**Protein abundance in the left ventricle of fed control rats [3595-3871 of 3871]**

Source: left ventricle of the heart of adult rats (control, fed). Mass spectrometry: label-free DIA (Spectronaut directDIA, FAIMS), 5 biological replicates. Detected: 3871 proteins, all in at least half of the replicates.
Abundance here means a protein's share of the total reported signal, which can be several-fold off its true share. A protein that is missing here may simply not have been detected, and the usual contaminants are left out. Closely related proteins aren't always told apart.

| gene name | protein name | amount (ppm) | found in |
| --- | --- | --- | --- |
| A0A096MJR6 |  | 1.6 | 5/5 |
| Eif3m | Eukaryotic translation initiation factor 3 subunit M | 1.6 | 5/5 |
| Myof | Myoferlin | 1.6 | 5/5 |
| Npr3 | Atrial natriuretic peptide receptor 3 | 1.6 | 5/5 |
| Tmem30a | Cell cycle control protein 50A | 1.6 | 5/5 |
| Commd1 | COMM domain-containing protein 1 | 1.6 | 5/5 |
| Ncoa5 | Nuclear receptor coactivator 5 | 1.6 | 5/5 |
| Naa30 | N-alpha-acetyltransferase 30 | 1.6 | 5/5 |
| Arhgap35 | Rho GTPase-activating protein 35 | 1.6 | 5/5 |
| Akr7a3 | Aldo-keto reductase family 7 member A3 | 1.6 | 5/5 |
| Ik | Protein Red | 1.6 | 5/5 |
| Alcam | CD166 antigen | 1.6 | 5/5 |
| Glyctk | Glycerate kinase | 1.6 | 5/5 |
| Hsd17b11 | Estradiol 17-beta-dehydrogenase 11 | 1.6 | 5/5 |
| D3ZGT6 |  | 1.6 | 5/5 |
| Pkp4 | Plakophilin 4 | 1.6 | 5/5 |
| Ears2 | Nondiscriminating glutamyl-tRNA synthetase EARS2, mitochondrial | 1.6 | 5/5 |
| Shroom3 | Shroom family member 3 | 1.6 | 5/5 |
| Sdhaf3 | Succinate dehydrogenase assembly factor 3, mitochondrial | 1.6 | 5/5 |
| Q5BK47 |  | 1.5 | 5/5 |
| Fam234b | Protein FAM234B | 1.5 | 5/5 |
| Golph3 | Golgi phosphoprotein 3 | 1.5 | 5/5 |
| Atg9a | Autophagy-related protein 9A | 1.5 | 5/5 |
| Ehbp1 | EH domain binding protein 1 | 1.5 | 5/5 |
| Acap2 | Arf-GAP with coiled-coil, ANK repeat and PH domain-containing protein 2 | 1.5 | 5/5 |
| Ppp1r9b | Neurabin-2 | 1.5 | 5/5 |
| Exosc6 | Exosome complex component MTR3 | 1.5 | 5/5 |
| Pml | PML nuclear body scaffold | 1.5 | 5/5 |
| Lrrc1 | Leucine-rich repeat-containing protein 1 | 1.5 | 5/5 |
| Glrx2 | Glutaredoxin-2, mitochondrial | 1.5 | 5/5 |
| Tab1 | TGF-beta activated kinase 1/MAP3K7 binding protein 1 | 1.5 | 5/5 |
| Plekho2 | Pleckstrin homology domain containing O2 | 1.5 | 5/5 |
| Aup1 | Lipid droplet-regulating VLDL assembly factor AUP1 | 1.5 | 5/5 |
| Rnf31 | RBR-type E3 ubiquitin transferase | 1.5 | 5/5 |
| Eif2b2 | Translation initiation factor eIF2B subunit beta | 1.5 | 5/5 |
| Cd200 | OX-2 membrane glycoprotein | 1.5 | 5/5 |
| Gpc6 | Glypican 6 | 1.5 | 5/5 |
| Lsp1 | Lymphocyte specific 1, isoform CRA_a | 1.5 | 5/5 |
| Pard3b | Par-3 family cell polarity regulator beta | 1.5 | 5/5 |
| Amfr | E3 ubiquitin-protein ligase AMFR | 1.5 | 5/5 |
| Ankrd13a | Ankyrin repeat domain 13a | 1.5 | 5/5 |
| Add2 | Beta-adducin | 1.5 | 5/5 |
| Babam1 | BRISC and BRCA1-A complex member 1 | 1.5 | 5/5 |
| Mpo | Myeloperoxidase | 1.5 | 5/5 |
| Wdr45b | WD repeat domain phosphoinositide-interacting protein 3 | 1.5 | 5/5 |
| Pds5a | Sister chromatid cohesion protein PDS5 homolog A | 1.5 | 5/5 |
| Ggt5 | Glutathione hydrolase 5 proenzyme | 1.4 | 5/5 |
| Wdr48 | WD repeat-containing protein 48 | 1.4 | 5/5 |
| Cdc42bpa | Serine/threonine-protein kinase MRCK alpha | 1.4 | 5/5 |
| Elp2 | Elongator complex protein 2 | 1.4 | 5/5 |
| Triobp | TRIO and F-actin binding protein | 1.4 | 5/5 |
| Dmtn | Dematin actin binding protein | 1.4 | 5/5 |
| Lmod3 | Leiomodin-3 | 1.4 | 5/5 |
| Ylpm1 | YLP motif-containing protein 1 | 1.4 | 5/5 |
| Rps6kb1 | Ribosomal protein S6 kinase beta-1 | 1.4 | 5/5 |
| Kif1b | Kinesin-like protein KIF1B | 1.4 | 5/5 |
| Kti12 | Protein KTI12 homolog | 1.4 | 5/5 |
| Inf2 | Inverted formin-2 | 1.4 | 5/5 |
| Man2a2 | Alpha-mannosidase | 1.4 | 5/5 |
| Nup35 | Nucleoporin NUP35 | 1.4 | 5/5 |
| Selenom | Selenoprotein M | 1.4 | 5/5 |
| Sestd1 | SEC14 domain and spectrin repeat-containing protein 1 | 1.4 | 5/5 |
| Polr2a | DNA-directed RNA polymerase subunit | 1.4 | 5/5 |
| Pdgfrb | Platelet-derived growth factor receptor beta | 1.4 | 5/5 |
| Prpf40a | Pre-mRNA-processing factor 40 homolog A | 1.4 | 5/5 |
| Galnt1 | Polypeptide N-acetylgalactosaminyltransferase 1 | 1.4 | 5/5 |
| Eif2s3y | Eukaryotic translation initiation factor 2 subunit 3, Y-linked | 1.4 | 5/5 |
| Trappc8 | Trafficking protein particle complex subunit 8 | 1.4 | 5/5 |
| Rab27a | Ras-related protein Rab-27A | 1.4 | 5/5 |
| Rbm15 | RNA-binding protein 15 | 1.4 | 5/5 |
| Snw1 | SNW domain-containing protein 1 | 1.4 | 5/5 |
| Ptpn12 | Tyrosine-protein phosphatase non-receptor type 12 | 1.4 | 5/5 |
| Rabgap1 | RAB GTPase activating protein 1 | 1.4 | 5/5 |
| Fis1 | Mitochondrial fission 1 protein | 1.4 | 5/5 |
| Erlec1 | Endoplasmic reticulum lectin | 1.4 | 5/5 |
| Trim47 | E3 ubiquitin-protein ligase TRIM47 | 1.4 | 5/5 |
| Wdr12 | Ribosome biogenesis protein WDR12 | 1.4 | 5/5 |
| Sart1 | U4/U6.U5 tri-snRNP-associated protein 1 | 1.3 | 5/5 |
| Sdhaf1 | Succinate dehydrogenase assembly factor 1, mitochondrial | 1.3 | 5/5 |
| Sec23b | Protein transport protein SEC23 | 1.3 | 5/5 |
| Arhgap5 | Rho GTPase-activating protein 5 | 1.3 | 5/5 |
| A0A0G2K982 |  | 1.3 | 5/5 |
| Man1a1 | alpha-1,2-Mannosidase | 1.3 | 5/5 |
| Slc25a40 | Mitochondrial glutathione transporter SLC25A40 | 1.3 | 5/5 |
| Mical1 | [F-actin]-monooxygenase MICAL1 | 1.3 | 5/5 |
| Grb10 | Growth factor receptor-bound protein 10 | 1.3 | 5/5 |
| Mpdz | Multiple PDZ domain protein | 1.3 | 5/5 |
| Sf1 | Splicing factor 1 | 1.3 | 5/5 |
| Gba1 | Glucosylceramidase | 1.3 | 5/5 |
| Iws1 | Protein IWS1 homolog | 1.3 | 5/5 |
| Mtg1 | Mitochondrial GTPase 1 | 1.3 | 5/5 |
| Git2 | ARF GTPase-activating protein GIT2 | 1.3 | 5/5 |
| Farp1 | FERM, ARHGEF and pleckstrin domain-containing protein 1 | 1.3 | 5/5 |
| Gsdmd | Gasdermin D | 1.3 | 5/5 |
| Atg5 | Autophagy protein 5 | 1.3 | 5/5 |
| Abhd5 | 1-acylglycerol-3-phosphate O-acyltransferase ABHD5 | 1.3 | 5/5 |
| Fmnl3 | Formin-like 3 | 1.3 | 5/5 |
| Homer2 | Homer protein homolog 2 | 1.3 | 5/5 |
| Armc6 | Armadillo repeat containing 6 | 1.3 | 5/5 |
| Pex6 | Peroxisomal ATPase PEX6 | 1.3 | 5/5 |
| Zranb2 | Zinc finger Ran-binding domain-containing protein 2 | 1.3 | 5/5 |
| Rbm12 | RNA-binding protein 12 | 1.3 | 5/5 |
| Pigs | GPI-anchor transamidase component PIGS | 1.3 | 5/5 |
| Aifm2 | Ferroptosis suppressor protein 1 | 1.3 | 5/5 |
| G3V785 |  | 1.3 | 5/5 |
| Elp6 | Elongator complex protein 6 | 1.3 | 5/5 |
| Bag5 | BAG family molecular chaperone regulator 5 | 1.3 | 5/5 |
| Cog4 | Conserved oligomeric Golgi complex subunit 4 | 1.2 | 5/5 |
| Irak1 | Interleukin-1 receptor-associated kinase 1 | 1.2 | 5/5 |
| Cyp4f5 | Cytochrome P450 4F5 | 1.2 | 5/5 |
| Cfap36 | Cilia- and flagella-associated protein 36 | 1.2 | 5/5 |
| Sra1 | Steroid receptor RNA activator 1 | 1.2 | 5/5 |
| Maea | E3 ubiquitin-protein transferase MAEA | 1.2 | 5/5 |
| Washc4 | WASH complex subunit 4 | 1.2 | 5/5 |
| Cd14 | Monocyte differentiation antigen CD14 | 1.2 | 5/5 |
| Ucp3 | Putative mitochondrial transporter UCP3 | 1.2 | 5/5 |
| Letmd1 | LETM1 domain containing 1 | 1.2 | 5/5 |
| Kif21a | Kinesin-like protein KIF21A | 1.2 | 5/5 |
| Ttc7b | Tetratricopeptide repeat domain 7B | 1.2 | 5/5 |
| Tcn2 | Transcobalamin-2 | 1.2 | 5/5 |
| Vps26c | Vacuolar protein sorting-associated protein 26C | 1.2 | 5/5 |
| Ugdh | UDP-glucose 6-dehydrogenase | 1.2 | 5/5 |
| Entpd5 | Ectonucleoside triphosphate diphosphohydrolase 5 | 1.2 | 5/5 |
| A0A0G2K6E7 |  | 1.2 | 5/5 |
| Sqstm1 | Sequestosome-1 | 1.2 | 5/5 |
| Fryl | FRY like transcription coactivator | 1.2 | 5/5 |
| Ybx3 | Y-box-binding protein 3 | 1.1 | 5/5 |
| Ddx42 | ATP-dependent RNA helicase DDX42 | 1.1 | 5/5 |
| Micu1 | Calcium uptake protein 1, mitochondrial | 1.1 | 5/5 |
| B0BMX3 |  | 1.1 | 5/5 |
| Pklr | Pyruvate kinase PKLR | 1.1 | 5/5 |
| Chmp7 | Charged multivesicular body protein 7 | 1.1 | 5/5 |
| Coro7 | Coronin-7 | 1.1 | 5/5 |
| Kcmf1 | E3 ubiquitin-protein ligase KCMF1 | 1.1 | 5/5 |
| Gatad2b | GATA zinc finger domain containing 2B | 1.1 | 5/5 |
| Cadm3 | Cell adhesion molecule 3 | 1.1 | 5/5 |
| Cask | Peripheral plasma membrane protein CASK | 1.1 | 5/5 |
| Tmem201 | Transmembrane protein 201 | 1.1 | 5/5 |
| U2af1 | U2 small nuclear RNA auxiliary factor 1 | 1.1 | 5/5 |
| Rab8a | Ras-related protein Rab-8A | 1.1 | 5/5 |
| Q5XIN4 |  | 1.1 | 5/5 |
| Bin2 | Bridging integrator 2 | 1.1 | 5/5 |
| Casp6 | Caspase-6 | 1.1 | 5/5 |
| Xpo5 | Exportin-5 | 1.1 | 5/5 |
| Rab3gap1 | Rab3 GTPase-activating protein catalytic subunit | 1.1 | 5/5 |
| Plrg1 | Pleiotropic regulator 1 | 1.1 | 5/5 |
| Fbln2 | Fibulin-2 | 1.1 | 5/5 |
| Ndor1 | NADPH-dependent diflavin oxidoreductase 1 | 1.1 | 5/5 |
| Smchd1 | Structural maintenance of chromosomes flexible hinge domain containing 1 | 1.1 | 5/5 |
| Phldb2 | Pleckstrin homology-like domain, family B, member 2 | 1.1 | 5/5 |
| Fmod | Fibromodulin | 1.1 | 5/5 |
| Washc1 | WASH complex subunit 1 | 1 | 5/5 |
| Dgkz | Diacylglycerol kinase zeta | 1 | 5/5 |
| Proc | Vitamin K-dependent protein C | 1 | 5/5 |
| Ptpn9 | Tyrosine-protein phosphatase non-receptor type 9 | 1 | 5/5 |
| Scyl2 | SCY1-like protein 2 | 1 | 5/5 |
| Zfp512 | Zinc finger protein 512 | 1 | 5/5 |
| Ankrd28 | Ankyrin repeat domain 28 | 1 | 5/5 |
| Akap9 | A-kinase anchoring protein 9 | 1 | 5/5 |
| Exoc1 | Exocyst complex component 1 | 1 | 5/5 |
| Ca3 | Carbonic anhydrase 3 | 1 | 5/5 |
| Nudt12 | NAD-capped RNA hydrolase NUDT12 | 0.99 | 5/5 |
| Q4KLH7 |  | 0.99 | 5/5 |
| Itpr2 | Inositol 1,4,5-trisphosphate-gated calcium channel ITPR2 | 0.99 | 5/5 |
| Taok1 | Serine/threonine-protein kinase TAO1 | 0.98 | 5/5 |
| Olfml1 | Olfactomedin-like protein 1 | 0.98 | 5/5 |
| Rab27b | Ras-related protein Rab-27B | 0.98 | 5/5 |
| Washc2 | WASH complex subunit 2 | 0.98 | 5/5 |
| Pds5b | Sister chromatid cohesion protein PDS5 homolog B | 0.97 | 5/5 |
| Myo1e | Unconventional myosin-Ie | 0.97 | 5/5 |
| Insr | Insulin receptor | 0.96 | 5/5 |
| Rbbp5 | Retinoblastoma-binding protein 5 | 0.96 | 5/5 |
| A0A0G2JUJ9 |  | 0.95 | 5/5 |
| Raf1 | RAF proto-oncogene serine/threonine-protein kinase | 0.95 | 5/5 |
| Thoc2 | THO complex subunit 2 | 0.94 | 5/5 |
| Tp53i11 | Tumor protein p53-inducible protein 11 | 0.94 | 5/5 |
| Coq10b | Coenzyme Q-binding protein COQ10 homolog B, mitochondrial | 0.93 | 5/5 |
| Ankle2 | Ankyrin repeat and LEM domain-containing protein 2 | 0.91 | 5/5 |
| Vnn3 | Vanin 3 | 0.91 | 5/5 |
| Antxr2 | Anthrax toxin receptor | 0.91 | 5/5 |
| Mon1a | Vacuolar fusion protein MON1 homolog | 0.89 | 5/5 |
| D3ZNK1 |  | 0.89 | 5/5 |
| Nelfb | Negative elongation factor complex member B | 0.89 | 5/5 |
| Myo6 | Unconventional myosin-VI | 0.89 | 5/5 |
| Ccdc115 | Vacuolar ATPase assembly protein VMA22 | 0.89 | 5/5 |
| Plekhm2 | Pleckstrin homology domain-containing family M member 2 | 0.88 | 5/5 |
| Gusb | Beta-glucuronidase | 0.87 | 5/5 |
| Rftn1 | Raftlin lipid raft linker 1 | 0.86 | 5/5 |
| Aebp1 | Adipocyte enhancer-binding protein 1 | 0.86 | 5/5 |
| Neb | Nebulin | 0.86 | 5/5 |
| Raver1 | Ribonucleoprotein PTB-binding 1 | 0.86 | 5/5 |
| Cnpy4 | Canopy 4 homolog (Zebrafish) | 0.85 | 5/5 |
| Ubl3 | Ubiquitin-like protein 3 | 0.85 | 5/5 |
| Mgmt | Methylated-DNA--protein-cysteine methyltransferase | 0.85 | 5/5 |
| Cwf19l1 | CWF19-like protein 1 | 0.84 | 5/5 |
| Gtpbp4 | GTP-binding protein 4 | 0.84 | 5/5 |
| Rai14 | Ankycorbin | 0.84 | 5/5 |
| Nolc1 | Nucleolar and coiled-body phosphoprotein 1 | 0.83 | 5/5 |
| Ptbp3 | Polypyrimidine tract-binding protein 3 | 0.83 | 5/5 |
| Mprip | Myosin phosphatase Rho-interacting protein | 0.82 | 5/5 |
| Reep1 | Receptor expression-enhancing protein | 0.82 | 5/5 |
| Ptprs | Receptor-type tyrosine-protein phosphatase S | 0.82 | 5/5 |
| Mx1 | Interferon-induced GTP-binding protein Mx1 | 0.82 | 5/5 |
| Enpp3 | Ectonucleotide pyrophosphatase/phosphodiesterase family member 3 | 0.81 | 5/5 |
| Ddx18 | ATP-dependent RNA helicase | 0.81 | 5/5 |
| S100b | Protein S100-B | 0.8 | 5/5 |
| Pnpla2 | Patatin-like phospholipase domain-containing protein 2 | 0.79 | 5/5 |
| Dock6 | Dedicator of cytokinesis 6 | 0.78 | 5/5 |
| Mink1 | Misshapen-like kinase 1 | 0.77 | 5/5 |
| Rbbp9 | Serine hydrolase RBBP9 | 0.76 | 4/5 |
| Ece1 | Endothelin-converting enzyme 1 | 0.76 | 5/5 |
| Vps41 | Vacuolar protein sorting-associated protein 41 homolog | 0.75 | 5/5 |
| C2cd2l | RCG58016 | 0.75 | 5/5 |
| Ccdc25 | Coiled-coil domain-containing protein 25 | 0.75 | 5/5 |
| Itch | E3 ubiquitin-protein ligase | 0.74 | 5/5 |
| Unc45a | Protein unc-45 homolog A | 0.73 | 5/5 |
| Sgce | Epsilon-sarcoglycan | 0.73 | 5/5 |
| Trip11 | Thyroid hormone receptor interactor 11 | 0.73 | 5/5 |
| Ctdp1 | RNA polymerase II subunit A C-terminal domain phosphatase | 0.73 | 5/5 |
| Slc44a1 | Choline transporter-like protein 1 | 0.72 | 5/5 |
| Mterf2 | Transcription termination factor 2, mitochondrial | 0.72 | 5/5 |
| Odr4 | Protein odr-4 homolog | 0.7 | 5/5 |
| Pex14 | Peroxisomal membrane protein PEX14 | 0.69 | 5/5 |
| A0A0G2K6P2 |  | 0.69 | 4/5 |
| Hmgn5 | High mobility group nucleosome-binding domain-containing protein 5 | 0.68 | 5/5 |
| Kcnq1 | Potassium voltage-gated channel subfamily KQT member 1 | 0.67 | 5/5 |
| Golgb1 | Golgin B1 | 0.62 | 5/5 |
| Stk39 | STE20/SPS1-related proline-alanine-rich protein kinase | 0.62 | 5/5 |
| Tsc2 | Tuberin | 0.62 | 4/5 |
| Cers2 | Ceramide synthase 2 | 0.62 | 5/5 |
| Slc7a6os | Probable RNA polymerase II nuclear localization protein SLC7A6OS | 0.62 | 5/5 |
| Fam3c | Protein FAM3C | 0.61 | 5/5 |
| Tes | Testin | 0.6 | 5/5 |
| Galk2 | N-acetylgalactosamine kinase | 0.6 | 4/5 |
| Fasn | Fatty acid synthase | 0.6 | 5/5 |
| Mad1l1 | Mitotic arrest deficient 1 like 1 | 0.59 | 5/5 |
| Itga2b | Integrin subunit alpha 2b | 0.59 | 5/5 |
| Efhd1 | EF-hand domain family, member D1 | 0.58 | 5/5 |
| A0A0G2JXI1 |  | 0.58 | 5/5 |
| Ilkap | Integrin-linked kinase-associated serine/threonine phosphatase 2C | 0.58 | 5/5 |
| Arhgap10 | Rho GTPase activating protein 10 | 0.57 | 5/5 |
| Wdfy1 | WD repeat and FYVE domain-containing protein 1 | 0.57 | 5/5 |
| Arrb1 | Beta-arrestin-1 | 0.55 | 5/5 |
| Gnpat | Dihydroxyacetone phosphate acyltransferase | 0.53 | 4/5 |
| Pdss1 | All trans-polyprenyl-diphosphate synthase PDSS1 | 0.52 | 5/5 |
| Trak2 | Trafficking kinesin-binding protein 2 | 0.52 | 5/5 |
| Mta1 | Metastasis-associated protein MTA1 | 0.52 | 5/5 |
| Aldh1a3 | Retinaldehyde dehydrogenase 3 | 0.5 | 5/5 |
| Plod1 | Procollagen-lysine,2-oxoglutarate 5-dioxygenase 1 | 0.49 | 5/5 |
| F8a1 | 40-kDa huntingtin-associated protein | 0.48 | 5/5 |
| Plxnd1 | Plexin-D1 | 0.47 | 5/5 |
| Lyar | Cell growth-regulating nucleolar protein | 0.47 | 5/5 |
| Slc4a7 | Sodium bicarbonate cotransporter 3 | 0.45 | 5/5 |
| Eloa | Elongin-A | 0.45 | 5/5 |
| Vamp4 | Vesicle-associated membrane protein 4 | 0.44 | 5/5 |
| Ryr1 | Ryanodine receptor 1 | 0.42 | 5/5 |
| Pitpnm2 | Phosphatidylinositol transfer protein, membrane-associated 2 | 0.42 | 5/5 |
| Myo9b | Unconventional myosin-IXb | 0.41 | 5/5 |
| Wdr18 | WD repeat-containing protein 18 | 0.4 | 5/5 |
| Ago3 | Protein argonaute-3 | 0.38 | 5/5 |
| M0R9Z5 |  | 0.35 | 5/5 |
| Psph | Phosphoserine phosphatase | 0.35 | 5/5 |
| Dnajb1 | DnaJ heat shock protein family (Hsp40) member B1 | 0.35 | 5/5 |
| Arfgap3 | ADP-ribosylation factor GTPase-activating protein 3 | 0.34 | 5/5 |
| Mknk1 | MAP kinase-interacting serine/threonine-protein kinase 1 | 0.33 | 5/5 |
| Alg11 | GDP-Man:Man(3)GlcNAc(2)-PP-Dol alpha-1,2-mannosyltransferase | 0.32 | 5/5 |
| Tanc1 | Protein TANC1 | 0.31 | 5/5 |
| Tcof1 | Treacle ribosome biogenesis factor 1 | 0.3 | 5/5 |
| Xrn1 | 5'-3' exoribonuclease 1 | 0.29 | 5/5 |
| Usp25 | Ubiquitin carboxyl-terminal hydrolase 25 | 0.29 | 5/5 |
| Dop1b | DOP1 leucine zipper like protein B | 0.29 | 5/5 |
| Cox7b | Cytochrome c oxidase subunit 7B, mitochondrial | 0.26 | 5/5 |
| Dido1 | Death-inducer obliterator 1 | 0.23 | 5/5 |
| Vps18 | Vacuolar protein sorting-associated protein 18 homolog | 0.23 | 5/5 |
| Q5M7T7 |  | 0.22 | 4/5 |
| Masp2 | Mannan-binding lectin serine protease 2 | 0.21 | 5/5 |
| Mepce | RNA methyltransferase | 0.053 | 5/5 |